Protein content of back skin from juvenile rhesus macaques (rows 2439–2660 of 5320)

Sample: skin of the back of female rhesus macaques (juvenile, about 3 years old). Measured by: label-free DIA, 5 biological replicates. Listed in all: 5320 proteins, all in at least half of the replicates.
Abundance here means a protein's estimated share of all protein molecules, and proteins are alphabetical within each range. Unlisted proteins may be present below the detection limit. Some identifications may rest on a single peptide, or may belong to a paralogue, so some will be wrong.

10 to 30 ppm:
id	protein
A0A1D5Q066	
A0A1D5Q0S7	
A0A1D5Q1U3	
A0A1D5Q360	
A0A1D5Q3N7	
A0A1D5Q513	
A0A1D5Q5U2	
A0A1D5Q622	
A0A1D5Q761	
A0A1D5Q766	
A0A1D5Q8L1	
A0A1D5Q9A9	
A0A1D5QKD3	
A0A1D5QKS3	
A0A1D5QNF2	
A0A1D5QTK4	
A0A1D5QTZ3	
A0A1D5QV93	
A0A1D5QXN2	
A0A1D5R1Y1	
A0A1D5R2C0	
A0A1D5R436	
A0A1D5R7G8	
A0A1D5RAS0	
A0A1D5RB34	
A0A1D5RCC5	
A0A1D5RFP2	
A0A1D5RI85	
A1BG	Alpha-1-B glycoprotein
ACAD11	Acyl-CoA dehydrogenase family member 11
ACP6	Lysophosphatidic acid phosphatase type 6
ACSS1	Acetyl-coenzyme A synthetase
ACSS2	Acetyl-coenzyme A synthetase, cytoplasmic
ACSS3	Acyl-CoA synthetase short-chain family member 3, mitochondrial
ADAR	Double-stranded RNA-specific adenosine deaminase
AGA	N(4)-(Beta-N-acetylglucosaminyl)-L-asparaginase
AGO1	Protein argonaute-1
ALCAM	CD166 antigen
ALOX15	Arachidonate 15-lipoxygenase
AP3S1	AP-3 complex subunit sigma-1
APOC2	Apolipoprotein C-II
ARHGEF7	Rho guanine nucleotide exchange factor 7
ARPP19	cAMP-regulated phosphoprotein 19
ARVCF	ARVCF delta catenin family member
ATL3	Atlastin GTPase 3
ATP6V0A1	V-type proton ATPase subunit a
BBOX1	Gamma-butyrobetaine dioxygenase
BCKDHB	3-methyl-2-oxobutanoate dehydrogenase (2-methylpropanoyl-transferring)
CALHM4	Calcium homeostasis modulator family member 4
CD63	Tetraspanin
CDV3	Protein CDV3 homolog isoform b
CHRAC1	Chromatin accessibility complex protein 1
CLPP	ATP-dependent Clp protease proteolytic subunit
COBLL1	Cordon-bleu WH2 repeat protein like 1
COMMD2	COMM domain containing 2
COPE	Coatomer subunit epsilon
CSRP2	Cysteine and glycine-rich protein 2
CTSA	Carboxypeptidase
CUX1	Homeobox protein cut-like
CYP4F22	Cytochrome P450 family 4 subfamily F member 22
DHCR24	Delta(24)-sterol reductase
DMAC2L	ATP synthase subunit s, mitochondrial
DNAJB4	DnaJ heat shock protein family (Hsp40) member B4
DRG1	Developmentally regulated GTP binding protein 1
DUSP14	Dual specificity phosphatase 14
DUSP23	Dual specificity protein phosphatase 23
EGFR	Receptor protein-tyrosine kinase
EGK_00374	Hydroxymethylglutaryl-CoA lyase, mitochondrial
EGK_01300	Skin-specific protein 32
EGK_01301	Keratinocyte proline rich protein
EGK_02625	Mitochondrial antiviral-signaling protein
EGK_05434	Dysferlin
EGK_07760	Frataxin, mitochondrial
EGK_10180	Deoxyribonuclease-2-alpha
EGK_10690	Ly6/PLAUR domain-containing protein 3
EGK_11689	Tyrosine-protein phosphatase non-receptor type 23
EGK_12043	RING-box protein 2
EGK_16541	Neurolysin, mitochondrial
EGK_20722	Ku domain-containing protein
EGK_21063	LIM zinc-binding domain-containing protein
EGK_21211	Stromelysin-3
EIF2B5	Translation initiation factor eIF2B subunit epsilon
EIF4A2	RNA helicase
ENTPD2	Ectonucleoside triphosphate diphosphohydrolase 2
EPB41L1	Erythrocyte membrane protein band 4.1 like 1
EPN1	Epsin 1
EPN2	Epsin 2
EXOSC2	Exosome complex component RRP4
F1D885	Anti-quaternary epitope monoclonal antibody heavy chain
F6QDA6	
F6R5H2	
F6SM46	
F6T0Z6	
F6T360	
F6TBK3	
F6W8T6	
F6WK94	
F6WLR7	
F6X9Y3	
F6ZXV6	
F7BA50	
F7BNM4	
F7CYX8	
F7FGZ9	
F7FP28	
F7GRK4	
F7GXK2	
F7GZF7	
F7H0J5	
F7H4K6	
F7H813	
F7H8L5	
F7HET5	
F7HIK9	
FCGRT	IgG receptor FcRn large subunit p51
FGFBP1	Fibroblast growth factor binding protein 1
FXR1	RNA-binding protein FXR1
GALE	UDP-glucose 4-epimerase
GAMT	Guanidinoacetate N-methyltransferase
GBA	Glucosylceramidase
GMFG	Glia maturation factor
GMPPA	Mannose-1-phosphate guanylyltransferase regulatory subunit alpha
GMPR2	GMP reductase
GNG10	Guanine nucleotide-binding protein subunit gamma
GSTZ1	maleylacetoacetate isomerase
H1-1	H1.1 linker histone, cluster member
H9H2S9	Ig-like domain-containing protein
H9H523	Ig-like domain-containing protein
HACD3	Very-long-chain (3R)-3-hydroxyacyl-CoA dehydratase
HDDC2	HD domain containing 2
HDGFL3	HDGF like 3
HSPH1	Heat shock protein 105 kDa
IAH1	Isoamyl acetate-hydrolyzing esterase 1 homolog
ICMT	Protein-S-isoprenylcysteine O-methyltransferase
IGFBP6	Insulin-like growth factor-binding protein 6
ISOC1	Isochorismatase domain-containing protein 1
ITGA7	Integrin subunit alpha 7
KIFBP	Nucleolar RNA helicase 2
KPNA1	Importin subunit alpha
KYAT3	Kynurenine--oxoglutarate transaminase 3
LDAH	Lipid droplet-associated hydrolase
LHPP	Phospholysine phosphohistidine inorganic pyrophosphate phosphatase
LOC702046	Serpin B6
Mamu-A1	MHC class I antigen
MAOB	Amine oxidase
MATN2	Matrilin-2
MIOS	GATOR2 complex protein MIOS
MOXD1	DBH-like monooxygenase protein 1
MRPL24	Large ribosomal subunit protein uL24m
MRPS17	Small ribosomal subunit protein uS17m
MRPS28	Mitochondrial ribosomal protein S28
MRPS34	28S ribosomal protein S34, mitochondrial
MRRF	Ribosome-recycling factor, mitochondrial
MSMO1	C-4 methylsterol oxidase isoform 1
MVK	Mevalonate kinase
MYCBP	MYC binding protein
NAA15	N-alpha-acetyltransferase 15, NatA auxiliary subunit
NDRG3	NDRG family member 3
NDUFV3	NADH:ubiquinone oxidoreductase subunit V3
NEBL	LIM and SH3 domain protein 1
NECAP2	NECAP endocytosis associated 2
NOL3	Nucleolar protein 3
NQO1	NAD(P)H dehydrogenase [quinone] 1
NRAS	small monomeric GTPase
OPA1	Dynamin-like GTPase OPA1, mitochondrial
OSBPL7	Oxysterol-binding protein
PAK4	non-specific serine/threonine protein kinase
PARP3	Poly [ADP-ribose] polymerase
PCMTD1	Protein-L-isoaspartate O-methyltransferase domain-containing protein 1
PCYT2	ethanolamine-phosphate cytidylyltransferase
PDPR	Pyruvate dehydrogenase phosphatase regulatory subunit, mitochondrial
PHYKPL	5-phosphohydroxy-L-lysine phospho-lyase
PIGY	Protein preY, mitochondrial
PITPNB	Phosphatidylinositol transfer protein beta isoform
PLS1	Plastin 1
PLXNB2	Plexin-B2
POLR1D	DNA-directed RNA polymerases I and III subunit RPAC2
POLR2C	DNA-directed RNA polymerase II subunit RPB3
PPFIA1	PTPRF interacting protein alpha 1
PPIE	Peptidyl-prolyl cis-trans isomerase E
PPP5C	Serine/threonine-protein phosphatase
PRPH	Vimentin
PSMB7	Proteasome subunit beta
PTK2	Focal adhesion kinase 1
QSOX1	Sulfhydryl oxidase
RAP2B	Ras-related protein Rap-2
RBM25	RNA-binding protein 25
RBMS3	RNA binding motif single stranded interacting protein 3
RDH12	NADP-retinol dehydrogenase
RNF126	E3 ubiquitin-protein ligase RNF126
RNF181	E3 ubiquitin-protein ligase RNF181
SGPL1	Sphingosine-1-phosphate lyase 1
SGTA	Small glutamine-rich tetratricopeptide repeat-containing protein alpha
SLC12A7	Solute carrier family 12 member 7
SLC2A4	Solute carrier family 2, facilitated glucose transporter member 4
SMU1	WD40 repeat-containing protein SMU1
SOAT1	O-acyltransferase
SON	SON DNA and RNA binding protein
SQSTM1	Sequestosome-1
STAT5A	Signal transducer and activator of transcription
STRN	Striatin
SWAP70	Switch-associated protein 70
TACC2	Transforming acidic coiled-coil containing protein 2
TBC1D2B	TBC1 domain family member 2B
TCOF1	Treacle ribosome biosis factor 1
TGM2	Protein-glutamine gamma-glutamyltransferase 2
TINF2	Magnesium-dependent phosphatase 1
TMED9	Transmembrane emp24 domain-containing protein 9
TPD52L1	TPD52 like 1
TRAPPC1	Potassium voltage-gated channel subfamily A regulatory beta subunit 3
TUFT1	Tuftelin 1
TWF2	Twinfilin actin binding protein 2
UCHL5	ubiquitinyl hydrolase 1
UGGT1	UDP-glucose ceramide glucosyltransferase-like 1
UNC119B	Protein unc-119 homolog B
VRK1	Serine/threonine-protein kinase VRK1
WDR5	WD repeat domain 5
XRN2	5'-3' exoribonuclease
YKT6	Synaptobrevin homolog YKT6
ZADH2	15-oxoprostaglandin 13-reductase
ZMIZ2	Zinc finger MIZ-type containing 2
ZNF185	Zinc finger protein 185 with LIM domain